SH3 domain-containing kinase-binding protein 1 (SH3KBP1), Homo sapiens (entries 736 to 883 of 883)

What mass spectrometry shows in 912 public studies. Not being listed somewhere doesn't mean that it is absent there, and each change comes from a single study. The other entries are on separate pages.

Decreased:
- monocyte-derived myeloid cells from healthy human blood donors vs monocytes from healthy human blood donors | M2 macrophages vs monocytes | 3.5-fold (n=3)
- human MCF7 breast cancer cells | STARD7 shRNA knockdown vs control shRNA | 1.5-fold (n=3)
- human MDA-MB-231 breast cancer cells | NEDD4 siRNA knockdown vs control siRNA | 1.4-fold (n=3)
- mitochondria isolated from human MOLM-13 Cas9-expressing leukemia cells | COX4I1 sgRNA vs control sgRNA | 1.5-fold (n=3)
- extracellular vesicles secreted by human MOLM-14 acute myeloid leukemia cells | 100 nM crenolanib vs DMSO control | 3.2-fold (n=3)
- extracellular vesicles secreted by human MOLM-14 acute myeloid leukemia cells | 10 nM crenolanib plus 50 nM HPI-1 vs DMSO control | 2.5-fold (n=3)
- monocyte-derived myeloid cells from healthy human blood donors | CAF-induced MDSC vs immature dendritic cells | 2-fold (n=3)
- human PaTu-8902 pancreatic cancer cells | 500 nM brequinar (7 days) vs DMSO | 1.3-fold (n=3)
- human ReNcell neural stem cells differentiated into neurons | day 3 vs day 0 of neuronal induction, 2D culture | 1.7-fold (n=2)
- human ReNcell neural stem cells differentiated into neurons | day 8 vs day 0 of neuronal induction, 2D culture | 2.5-fold (n=2)
- human ReNcell neural stem cells differentiated into neurons | day 18 vs day 0 of neuronal induction, 2D culture | 4.4-fold (n=2)
- human ReNcell neural stem cells differentiated into neurons | day 3 vs day 0 of neuronal induction, 3D culture | 1.5-fold (n=2); this study has 2 more such comparisons
- in vitro differentiated human SGBS adipocytes | rosiglitazone vs DMSO (8 days) | 1.6-fold (n=3)
- human SH-SY5Y neuroblastoma cells | differentiation for 10 days vs undifferentiated, wild type | 1.7-fold (n=3)
- human SK-N-BE2 neuroblastoma cells expressing Cas9 | MPP8 knockout vs non-targeting control | quantified only in NTC control (n=3)
- in vitro stimulated primary human T cells | chronic vs acute stimulation at day 6 | 1.7-fold (n=3)
- in vitro stimulated primary human T cells | chronic vs acute stimulation at day 8 | 1.9-fold (n=3)
- undifferentiated human THP-1 monocytic cells | 20 nm ammonium gold nanoparticles (15 µg/mL, 24 h) vs untreated | 1.7-fold (n=3)
- human U251 glioblastoma cells under continuous temozolomide treatment | temozolomide for 10 days vs untreated | 1.5-fold (n=5)
- human U251 glioblastoma cells under continuous temozolomide treatment | temozolomide for 13 days vs untreated | 1.6-fold (n=5)
- laser-microdissected formalin-fixed post-mortem human brain tissue | MS chronic inactive lesion vs control white matter | quantified only in control white matter (n=3)

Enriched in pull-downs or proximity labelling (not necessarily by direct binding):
- pull-downs with NeutrAvidin beads from lysates of human bone marrow stromal cells | 6psHA pull-down vs biotin alone | 2.3-fold (n=5)
- anti-FLAG pull-downs from human HCT116 cells | FLAG-BGRL pull-down vs empty vector | 2.4-fold (n=6)
- anti-FLAG pull-downs from human HCT116 cells | FLAG-KBP1 pull-down vs empty vector | 10-fold (n=7)
- Myc-trap pull-downs from human HEK293 cells overexpressing Myc-tagged protein | CBL-70Z pull-down vs empty vector | quantified only in CBL-70Z (n=3)
- co-immunoprecipitations from human HEK293 cells | PLPBP co-immunoprecipitation vs control IgG | quantified only in PLPBP IP (n=4)
- BioID streptavidin pull-downs from human HEK293T cells | TRMT112-BirA* pull-down vs BirA* alone | 3-fold (n=5)
- anti-FLAG pull-downs from human HKE3 cells | FLAG-KBP1 pull-down vs empty vector | 37-fold (n=7)
- BioID streptavidin pull-downs from human LN229 glioblastoma cells | AXL-BirA-HA pull-down vs BirA-HA alone, both stimulated with GAS6 | quantified only in AXL bait GAS6 (n=3)
- streptavidin pull-downs from human NB4 promyelocytic leukemia cells differentiated with ATRA for 7 days | BirA-KINDLIN3 vs wild type, both with biotin | quantified only in BirA-KINDLIN3 + biotin (n=3)
- streptavidin pull-downs from human NB4 promyelocytic leukemia cells differentiated with ATRA for 7 days | BirA-KINDLIN3 vs wild type, both without added biotin | 3.9-fold (n=3)
- anti-TBC1D4 immunoprecipitates from human skeletal muscle | anti-TBC1D4 pull-down (basal) vs control IgG | quantified only in Basal (n=4)
- anti-TBC1D4 immunoprecipitates from human skeletal muscle | anti-TBC1D4 pull-down (insulin-stimulated) vs control IgG | quantified only in Insulin (n=4)
- anti-GFP pull-downs from human U2OS cells | GFP-VPS4a pull-down vs GFP control pull-down | 3-fold (n=3)

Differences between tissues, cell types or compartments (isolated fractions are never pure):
- Homo sapiens | primary adipocytes vs stromal vascular fraction | 2.1-fold higher (n=7)
- Homo sapiens | blood outgrowth endothelial cells vs umbilical vein endothelial cells, both untreated | 2-fold higher (n=3)
- Homo sapiens CD4+ T cells | nucleus vs cytosol, resting cells | 1.5-fold lower (n=3)
- Homo sapiens CD4+ T cells | membrane/organelle fraction vs cytosol, resting cells | 1.4-fold lower (n=3)
- Homo sapiens | CD8+ T cells vs B cells | 7.2-fold higher (n=4)
- cortical brain tissue of healthy adult humans | isolated cerebral vessels vs bulk cortical tissue | 2.5-fold lower (n=4)
- laser-microdissected epithelial cells from human fallopian tube lesions and high-grade serous carcinoma | FOXJ1-positive vs FOXJ1-negative epithelium | 1.8-fold lower (n=25)
- laser-capture microdissected formalin-fixed lung tissue from humans | fibroblastic foci vs IPF alveoli | 3.4-fold lower (n=12)
- Homo sapiens | fibroblasts vs iPSCs | 12-fold higher (n=3)
- Homo sapiens | foreskin fibroblasts vs H9 embryonic stem cells | 3.2-fold higher (n=3)
- Homo sapiens | foreskin fibroblasts vs HS980 embryonic stem cells | 2.6-fold higher (n=3)
- Homo sapiens foreskin fibroblasts | nuclear vs cytoplasmic fraction, mock-infected | 5.2-fold lower (n=3)
- Homo sapiens | immortalized HCMEC/D3 cells vs primary HBMVEC | 2.2-fold higher (n=3)
- Homo sapiens | HCT116 vs HCT15 cells, both with BSA vehicle | 4.8-fold higher (n=6)
- Homo sapiens | HepG2 cells vs PH5CH hepatocytes | 2.4-fold lower (n=3)
- Homo sapiens | HLE cells vs PH5CH hepatocytes | 4.4-fold higher (n=3)
- Homo sapiens | HT-29 cells vs iPSCs | 20-fold higher (n=3)
- Homo sapiens | HUVECs vs iPSCs | 15-fold higher (n=3)
- extracellular vesicles from conditioned medium of human Jurkat cells | 100,000 g pellet vs 10,000 g pellet | 2.5-fold higher (n=3)
- Homo sapiens | KURAMOCHI vs OVSAHO cells | 1.7-fold higher (n=6)
- Homo sapiens | KURAMOCHI vs NIHOVCAR3 cells | 3-fold higher (n=6)
- Homo sapiens | monocytes vs CD8+ T cells | 2.3-fold lower (n=4)
- Homo sapiens | whole adipose tissue vs stromal vascular fraction | 2.1-fold higher (n=7)

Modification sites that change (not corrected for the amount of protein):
- S108 phosphorylation (Q96B97): primary human monocyte-derived macrophages differentiated in vitro from blood CD14+ monocytes | M2a (M-CSF, then IL-4 and IL-13) vs M1 (GM-CSF, then LPS and IFN-γ) | 8.4-fold higher (n=4)
- S108 phosphorylation (Q96B97): differentiated human SGBS adipocytes at day 12 | 2 µM rosiglitazone vs solvent control | 18-fold higher (n=4)
- S108 phosphorylation (Q96B97): human skin-derived mast cells cultured from skin | SCF (8 min) vs untreated | quantified only in SCF 8 min (n=3)
- S108 phosphorylation (Q96B97): human skin-derived mast cells cultured from skin | SCF (30 min) vs untreated | quantified only in SCF 30 min (n=3)
- S108 phosphorylation (Q96B97): human skin-derived mast cells cultured from foreskin tissue | SCF (8 min) vs untreated | quantified only in SCF 8 min (n=3)
- S108 phosphorylation (Q96B97): human skin-derived mast cells cultured from foreskin tissue | SCF (30 min) vs untreated | quantified only in SCF 30 min (n=3)
- S156 phosphorylation (Q96B97): human SU-DHL-4 cells | additional 10% serum (10 min) vs untreated | 72-fold higher (n=4)
- S159 phosphorylation (Q96B97): human BL-2 Burkitt lymphoma cells | 30 min anti-IgM stimulation vs unstimulated, both with DMSO solvent | 2.9-fold higher (n=2)
- S183 phosphorylation (Q96B97): human BL-2 Burkitt lymphoma cells | 30 min anti-IgM stimulation vs unstimulated, both with DMSO solvent | 1.9-fold higher (n=2)
- S183 phosphorylation (Q96B97): human MM.1S multiple myeloma cells | z-VAD-FMK added to carfilzomib vs carfilzomib alone | 1.6-fold lower (n=3)
- S183 phosphorylation (Q96B97): human OVCAR5 ovarian cancer cells | cisplatin for 24 h vs untreated, V5-CT45 cells | 4.5-fold higher (n=4)
- S230 phosphorylation (Q96B97): human 59M ovarian cancer cells | CT45 siRNA vs control siRNA, untreated | 2.2-fold lower (n=4)
- S230 phosphorylation (Q96B97): human A375 melanoma cells | BRAF inhibitor-resistant vs sensitive A375 cells | 65-fold lower (n=3)
- S230 phosphorylation (Q96B97): human BL-2 Burkitt lymphoma cells | 30 min anti-IgM stimulation vs unstimulated, both with DMSO solvent | 2.2-fold higher (n=2)
- S230 phosphorylation (Q96B97): washed blood platelets from healthy adult volunteers | CRP-XL (10 µg/ml, 5 min) vs resting | 2-fold higher (n=5)
- S230 phosphorylation (Q96B97): human primary CD8+ T cells | prostaglandin E2 vs untreated | 3-fold lower (n=5)
- S230 phosphorylation (Q96B97): human NCI-H358 lung cancer cells | MRTX1257 (24 h) vs DMSO | 1.5-fold lower (n=4)
- S230 phosphorylation (Q96B97): human foreskin fibroblast HFF-1 cells | monkeypox virus infection (24 h) vs mock | 2.3-fold lower (n=5)
- S230 phosphorylation (Q96B97): human MCF7 breast cancer cells | long-term estrogen-deprived (LTED) vs parental, both serum-starved and unstimulated | 4.4-fold higher (n=3)
- S230 phosphorylation (Q96B97): human MCF7 breast cancer cells | long-term estrogen-deprived (LTED) cells in their own estrogen-free medium vs parental cells in normal medium | 3.5-fold higher (n=3)
- S230 phosphorylation (Q96B97): primary human monocyte-derived macrophages differentiated in vitro from blood CD14+ monocytes | M2a (M-CSF, then IL-4 and IL-13) vs M1 (GM-CSF, then LPS and IFN-γ) | 3.4-fold higher (n=4)
- S230 phosphorylation (Q96B97): differentiated human SGBS adipocytes at day 12 | 2 µM rosiglitazone vs solvent control | 4.2-fold higher (n=4)
- S230 phosphorylation (Q96B97): human pluripotent stem cells differentiating into cerebral organoids | 1 day vs 0 min of differentiation | 1.5-fold higher (n=4)
- S230 phosphorylation (Q96B97): human SW-480 colorectal adenocarcinoma cells | LB-100 (4 µM, 12 h) vs untreated | 1.6-fold higher (n=4)
- S230 phosphorylation (Q96B97): human SW837 colorectal cancer cells | MRTX1257 (72 h) vs DMSO | 2.5-fold lower (n=4)
- S410 phosphorylation (Q96B97): human BL-2 Burkitt lymphoma cells | 30 min anti-IgM stimulation vs unstimulated, both with DMSO solvent | 1.7-fold higher (n=2)
- S410 phosphorylation (Q96B97): human ML-1 cells | 10% serum (10 min) vs untreated | 2.6-fold higher (n=4)
- S410 phosphorylation (Q96B97): human skin-derived mast cells cultured from skin | SCF (8 min) vs untreated | 2.9-fold lower (n=3)
- S410 phosphorylation (Q96B97): human skin-derived mast cells cultured from skin | SCF (30 min) vs untreated | 3.3-fold lower (n=3)
- S410 phosphorylation (Q96B97): human skin-derived mast cells cultured from foreskin tissue | SCF (8 min) vs untreated | 2.9-fold lower (n=3)
- S410 phosphorylation (Q96B97): human skin-derived mast cells cultured from foreskin tissue | SCF (30 min) vs untreated | 3.3-fold lower (n=3)
- S436 phosphorylation (Q96B97): human DLD-1 cells | 10% serum (10 min) vs untreated | 3-fold lower (n=4)
- S436 phosphorylation (Q96B97): human ML-1 cells | 10% serum (10 min) vs untreated | 1.7-fold lower (n=4)
- S436 phosphorylation (Q96B97): human retinal pigment epithelial cells | USP7 inhibitor (2 h) vs untreated | 1.8-fold higher (n=3)
- S436 phosphorylation (Q96B97): human retinal pigment epithelial cells | USP7 inhibitor (4 h) vs untreated | 1.8-fold higher (n=2)
- S436 phosphorylation (Q96B97): human retinal pigment epithelial cells | okadaic acid vs untreated | 3.9-fold higher (n=3)
- S445 phosphorylation (Q96B97): human BL-2 Burkitt lymphoma cells | 30 min anti-IgM stimulation vs unstimulated, both with DMSO solvent | 2-fold higher (n=2)
- S445 phosphorylation (Q96B97): human cardiac myocytes (HCM) in culture | 10% serum (10 min) vs untreated | 2.2-fold lower (n=4)
- S445 phosphorylation (Q96B97): human HCT116 cells | Salmonella infection (30 min) vs uninfected | 1.8-fold higher (n=3)
- S445 phosphorylation (Q96B97): human ML-1 cells | 10% serum (10 min) vs untreated | 2.4-fold lower (n=4)
- S445 phosphorylation (Q96B97): human PANC-1 pancreatic carcinoma cells | vvDD-IL2 vaccinia virus infection vs mock | 1.5-fold higher (n=4)
- S447 phosphorylation (Q96B97): human BL-2 Burkitt lymphoma cells | 30 min anti-IgM stimulation vs unstimulated, both with DMSO solvent | 2.9-fold higher (n=2)
- S447 phosphorylation (Q96B97): human PANC-1 pancreatic carcinoma cells | vvDD-IL2 vaccinia virus infection vs mock | 3.2-fold higher (n=4)
- S455 phosphorylation (Q96B97): human PANC-1 pancreatic carcinoma cells | vvDD-IL2 vaccinia virus infection vs mock | 1.4-fold higher (n=4)
- S468 phosphorylation (Q96B97): human retinal pigment epithelial cells | okadaic acid vs untreated | 3.1-fold higher (n=3)
- S482 phosphorylation (Q96B97): human BL-2 Burkitt lymphoma cells | 30 min anti-IgM stimulation vs unstimulated, both with DMSO solvent | 2.6-fold higher (n=2)
- S493 phosphorylation (Q96B97): human cardiac myocytes (HCM) in culture | 10% serum (10 min) vs untreated | 14-fold higher (n=4)
- S493 phosphorylation (Q96B97): human DLD-1 cells | 10% serum (10 min) vs untreated | 2.7-fold higher (n=4)
- S493 phosphorylation (Q96B97): human ML-1 cells | 10% serum (10 min) vs untreated | 1.8-fold higher (n=4)
- S503 phosphorylation (Q96B97): patient-derived glioblastoma stem-like cells grown in culture | Humanin (200 nM, 12 h) vs untreated | 35-fold higher (n=3)
- S503 phosphorylation (Q96B97): human HCT116 cells | Salmonella infection (30 min) vs uninfected | 1.8-fold higher (n=3)
- S503 phosphorylation (Q96B97): human HCT116 cells | Salmonella infection (2 h) vs uninfected | 1.8-fold higher (n=3)
- S503 phosphorylation (Q96B97): human SW-480 colorectal adenocarcinoma cells | LB-100 (4 µM, 12 h) vs untreated | 1.7-fold higher (n=4)
- S511 phosphorylation (Q96B97): human 5637 bladder cancer cells | hypoxia and glucose deprivation vs normoxia and glucose-replete | 2.3-fold higher (n=3)
- S511 phosphorylation (Q96B97): human NCI-H358 lung cancer cells | MRTX1257 (72 h) vs DMSO | 1.4-fold lower (n=4)
- S540 phosphorylation (Q96B97): human PANC-1 pancreatic carcinoma cells | vvDD-IL2 vaccinia virus infection vs mock | 1.6-fold higher (n=4)
- S587 phosphorylation (Q96B97): human 5637 bladder cancer cells | hypoxia and glucose deprivation vs normoxia and glucose-replete | 1.6-fold higher (n=3)
- S587 phosphorylation (Q96B97): human BL-2 Burkitt lymphoma cells | 30 min anti-IgM stimulation vs unstimulated, both with DMSO solvent | 1.3-fold lower (n=2)
- S587 phosphorylation (Q96B97): human cardiac myocytes (HCM) in culture | 10% serum (10 min) vs untreated | 2.8-fold lower (n=4)
- S587 phosphorylation (Q96B97): human primary CD8+ T cells | prostaglandin E2 vs untreated | 1.8-fold lower (n=5)
- S587 phosphorylation (Q96B97): human NCI-H358 lung cancer cells | MRTX1257 (24 h) vs DMSO | 1.3-fold higher (n=4)
- S587 phosphorylation (Q96B97): human HaCaT cells | 10% serum (10 min) vs untreated | 20-fold lower (n=4)
- S587 phosphorylation (Q96B97): left ventricle myocardium of adult humans | advanced heart failure vs non-failing control | 1.7-fold lower (n=8)
- S587 phosphorylation (Q96B97): human Jurkat T cells | activation for 15 min vs unstimulated | 2-fold lower (n=3)
- S587 phosphorylation (Q96B97): human Jurkat T cells | activation for 6 h vs unstimulated | 1.5-fold lower (n=3)
- S587 phosphorylation (Q96B97): human ML-1 cells | 10% serum (10 min) vs untreated | 1.7-fold lower (n=4)
- S587 phosphorylation (Q96B97): human retinal pigment epithelial cells | USP7 inhibitor (2 h) vs untreated | 1.8-fold higher (n=3)
- S587 phosphorylation (Q96B97): human retinal pigment epithelial cells | USP7 inhibitor (4 h) vs untreated | 2.9-fold higher (n=2)
- S587 phosphorylation (Q96B97): human retinal pigment epithelial cells | okadaic acid vs untreated | 2.6-fold higher (n=3)
- S587 phosphorylation (Q96B97): human RPE1 epithelial cells | DYRK1B-SFB overexpression (doxycycline, 36 h) vs DYRK1B control line | 1.8-fold higher (n=2)
- S587 phosphorylation (Q96B97): human skin-derived mast cells cultured from skin | SCF (8 min) vs untreated | 2.6-fold lower (n=3)
- S587 phosphorylation (Q96B97): human skin-derived mast cells cultured from skin | SCF (30 min) vs untreated | 2.5-fold lower (n=3)
- S587 phosphorylation (Q96B97): human skin-derived mast cells cultured from foreskin tissue | SCF (8 min) vs untreated | 2.6-fold lower (n=3)
- S587 phosphorylation (Q96B97): human skin-derived mast cells cultured from foreskin tissue | SCF (30 min) vs untreated | 2.5-fold lower (n=3)
- S587 phosphorylation (Q96B97): human SW837 colorectal cancer cells | MRTX1257 (24 h) vs DMSO | 1.3-fold higher (n=4)
- S587 phosphorylation (Q96B97): CMAS knockout THP-1 macrophages stimulated with LPS | lipid-tethered Siglec-9 glycopolypeptide vs vehicle, both with LPS for 5 min | 1.6-fold lower (n=3)
- S587 phosphorylation (Q96B97): human U251 glioblastoma cells | 10 µM L41 (72 h) vs untreated | 2.2-fold lower (n=4)
- S587 phosphorylation (Q96B97): human U251 glioblastoma cells | 10 µM ALGERNON (72 h) vs untreated | 2.8-fold lower (n=4)
- S589 phosphorylation (Q96B97): washed blood platelets from healthy adult volunteers | CRP-XL (10 µg/ml, 5 min) vs resting | 2.7-fold lower (n=5)
- S79 phosphorylation (Q96B97): human Jurkat T cells | activation for 6 h vs unstimulated | 2.4-fold lower (n=3)
- S79 phosphorylation (Q96B97): human Jurkat T cells | activation for 18 h vs unstimulated | 2-fold lower (n=3)
- S79 phosphorylation (Q96B97): human OVCAR5 ovarian cancer cells | cisplatin for 24 h vs untreated, V5-CT45 cells | quantified only in CT45 untreated (n=4)
- T254 phosphorylation (Q96B97): human BL-2 Burkitt lymphoma cells | 30 min anti-IgM stimulation vs unstimulated, both with DMSO solvent | 2.5-fold lower (n=2)
- T254 phosphorylation (Q96B97): human HCT116 cells | Salmonella infection (30 min) vs uninfected | 1.9-fold lower (n=3)
- T254 phosphorylation (Q96B97): human HCT116 cells | Salmonella infection (2 h) vs uninfected | 2.8-fold lower (n=3)
- T254 phosphorylation (Q96B97): human PANC-1 pancreatic carcinoma cells | vvDD-IL2 vaccinia virus infection vs mock | 2-fold lower (n=4)
- T254 phosphorylation (Q96B97): human SW-480 colorectal adenocarcinoma cells | LB-100 (4 µM, 12 h) vs untreated | 3.4-fold higher (n=4)
- T254 phosphorylation (Q96B97): human SW837 colorectal cancer cells | MRTX1257 (72 h) vs DMSO | 1.7-fold lower (n=4)
- T354 phosphorylation (Q96B97): human D425 medulloblastoma cells | Prostetin (250 nM, 1 h) vs DMSO, both stimulated with bFGF | 3.8-fold lower (n=3)
- T355 phosphorylation (Q96B97): human BL-2 Burkitt lymphoma cells | 30 min anti-IgM stimulation vs unstimulated, both with DMSO solvent | 5.2-fold higher (n=2)
- T473 phosphorylation (Q96B97): human SU-DHL-4 cells | additional 10% serum (10 min) vs untreated | 4.3-fold higher (n=4)